Title: orf19.7731, Glutathione peroxidase in Candida albicans [Q59WW7]

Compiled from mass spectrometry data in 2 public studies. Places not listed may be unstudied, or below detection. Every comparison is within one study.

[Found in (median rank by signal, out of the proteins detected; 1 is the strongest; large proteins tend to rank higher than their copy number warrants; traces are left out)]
- cultured cells [#600 of 3300 (1 study)]
- bone marrow-derived macrophages (Mus musculus with Candida albicans) [#1500 of 9300 (1 study)]

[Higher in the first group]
- Lee medium vs YNB minimal medium — Candida albicans SC5314 cells — 2.7-fold (n=4)